Arabidopsis thaliana At3g27200 At3g27200

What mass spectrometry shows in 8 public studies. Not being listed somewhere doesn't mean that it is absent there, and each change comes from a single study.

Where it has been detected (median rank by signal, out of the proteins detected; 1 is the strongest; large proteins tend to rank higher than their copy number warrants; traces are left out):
- dry seed  #1100 of 2800 (1 study)
- seed  #3200 of 7800 (1 study)
- seedling  #3900 of 6800 (1 study)
- root  #4400 of 7600 (3 studies, 4100 to 5000)

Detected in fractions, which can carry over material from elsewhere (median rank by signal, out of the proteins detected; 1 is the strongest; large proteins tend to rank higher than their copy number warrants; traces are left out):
- seed, monosomes  #1500 of 6300 (1 study)
- seed, polysomes  #1500 of 6400 (1 study)

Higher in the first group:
- Cvi-0 vs Col-0, imbibed seeds, polysomal fraction, in seeds of Arabidopsis thaliana accession Cvi-0 vs seeds of Arabidopsis thaliana accession Col-0: 2.6x (n=3)

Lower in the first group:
- 10 mM KNO3 vs 1 mM KNO3, in anac mutant, in roots of 11-day-old Arabidopsis thaliana seedlings: 5.1x (n=3)
- imbibed (48 h) vs freshly harvested seeds, polysomal fraction, in seeds of Arabidopsis thaliana accession Col-0: 5x (n=3)

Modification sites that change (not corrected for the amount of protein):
- K116 ubiquitination (K-ε-GG) (AT3G27200): dexamethasone (10 µM, 6 h, VND7 induction) vs mock, in VND7-VP16-GR line, in 10-day-old Arabidopsis thaliana seedlings: quantified only in VND7 DEX (n=4)
- K118 ubiquitination (K-ε-GG) (AT3G27200): dexamethasone (10 µM, 6 h, VND7 induction) vs mock, in VND7-VP16-GR line, in 10-day-old Arabidopsis thaliana seedlings: quantified only in VND7 DEX (n=4)
- K127 ubiquitination (K-ε-GG) (AT3G27200): dexamethasone (10 µM, 6 h, VND7 induction) vs mock, in VND7-VP16-GR line, in 10-day-old Arabidopsis thaliana seedlings: quantified only in VND7 DEX (n=4)
- K94 ubiquitination (K-ε-GG) (AT3G27200): dexamethasone (10 µM, 6 h, VND7 induction) vs mock, in VND7-VP16-GR line, in 10-day-old Arabidopsis thaliana seedlings: quantified only in VND7 DEX (n=4)